Title: ihfB, Integration host factor subunit beta, Escherichia coli

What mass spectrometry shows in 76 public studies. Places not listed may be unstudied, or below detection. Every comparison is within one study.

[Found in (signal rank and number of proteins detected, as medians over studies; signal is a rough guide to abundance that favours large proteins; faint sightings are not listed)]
  cultured cells (Escherichia coli with Escherichia phage hildybeyeler) | #150 of 2400 (1 study)
  biofilm | #200 of 2100 (2 studies, 76 to 320)
  cultured cells (Escherichia coli with Escherichia virus T7) | #350 of 2700 (1 study)
  cultured cells | #330 of 1600 (65 studies, middle half 240 to 460)
  cultured cells (Escherichia coli with Eggerthella lenta) | #350 of 1300 (1 study)
  adhered cells | #460 of 1000 (1 study)
  cultured cells (Escherichia coli with Piromyces finnis) | #630 of 1600 (1 study)
  SNU-C5 cells (Homo sapiens with Escherichia coli) | #5600 of 9100 (1 study)

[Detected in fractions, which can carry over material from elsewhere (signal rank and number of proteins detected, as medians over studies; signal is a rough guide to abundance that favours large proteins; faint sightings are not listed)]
  cultured cells, soluble high molecular weight fraction | #16 of 1800 (1 study)
  cultured cells, soluble fraction | #120 of 2100 (1 study)
  cultured cells, protein aggregates | #160 of 2400 (1 study)
  cultured cells, insoluble fraction | #170 of 2100 (1 study)
  cultured cells, membranes | #190 of 1300 (1 study)
  cultured cells, extracellular vesicles | #150 of 580 (1 study)
  cultured cells, inclusion bodies | #230 of 1100 (1 study)

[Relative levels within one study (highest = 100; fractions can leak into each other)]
  fractions of cultured cells: membrane vesicles, gradient fraction 2 100, membrane vesicles, gradient fraction 11 72, membrane vesicles, gradient fraction 10 48, membrane vesicles, gradient fraction 3 45, down to membrane vesicles, gradient fraction 4 31
  fractions of cultured cells: Tris-soluble fraction 100, Tris/SDS-soluble fraction 13

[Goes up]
  editing-deficient IleRS vs wild-type IleRS, both with clpB deletion and norvaline added [Escherichia coli K-12 cells]: 1.8-fold (n=4)
  valine added vs no addition, editing-deficient IleRS with clpB deletion [Escherichia coli K-12 cells]: 1.9-fold (n=4)
  norvaline added vs no addition, editing-deficient IleRS with clpB deletion [Escherichia coli K-12 cells]: 2.1-fold (n=4)
  valine added vs no addition, editing-deficient IleRS [Escherichia coli K-12 cells]: 1.6-fold (n=4)
  norvaline added vs no addition, editing-deficient IleRS [Escherichia coli K-12 cells]: 1.8-fold (n=4)
  EPEC-1 TirAA infection (2 h) vs uninfected [human SNU-C5 colorectal cancer cells]: 43-fold (n=2)

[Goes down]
  pta mutant vs wild type [Escherichia coli cells]: 1.6-fold (n=3)
  periplasmic hGH production (DsbA signal peptide) vs empty vector [Escherichia coli W3110 Δrha cells carrying a rhamnose-inducible expression vector, grown in LB]: 1.6-fold (n=3)
  90 min outgrowth vs stationary phase (0 min) [Escherichia coli K-12 cells growing in LB]: 3.1-fold (n=2)
  hfq deletion vs wild type [Escherichia coli K-12 MG1655 cells grown in Gutnick minimal medium and nitrogen-starved for 24 h]: 1.6-fold (n=3)
  5x rnpA49 amplification vs rnpA49 parent, both at 40 C [Escherichia coli K-12 MG1655 cultures]: 1.3-fold (n=2)
  0.95 mM glyphosate from start (chronic) vs vehicle control [Escherichia coli K-12 MG1655 cultures in minimal medium]: 1.6-fold (n=3)
  0.95 mM glyphosate added at 4 h (acute) vs vehicle control [Escherichia coli K-12 MG1655 cultures in minimal medium]: 1.5-fold (n=3)
  corramycin (0.125x MIC) vs DMSO [Escherichia coli ATCC 25922 cells grown in LB to early stationary phase]: 2.2-fold (n=4)

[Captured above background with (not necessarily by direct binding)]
  RpoB-SPA pull-down vs untagged K12 mock pull-down [anti-FLAG pull-downs from Escherichia coli K12 lysate with TEV elution]: 20-fold (n=3, technical repeats)
  Resc4 pull-down vs column without bait [soluble lysate of Escherichia coli on Ni-NTA columns]: quantified only in Resc4 bait (n=2)

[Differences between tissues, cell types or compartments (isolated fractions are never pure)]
  Tris/Triton X-100-soluble fraction vs Tris-soluble fraction [Escherichia coli K-12 MG1655 cells grown in LB to early stationary phase]: quantified only in Tris-soluble (n=3)
  Tris/SDS-soluble fraction vs Tris-soluble fraction [Escherichia coli K-12 MG1655 cells grown in LB to early stationary phase]: 7-fold lower (n=3)
  outer membrane vesicles vs parent whole bacteria [Escherichia coli cultured cells]: 11-fold lower (n=3)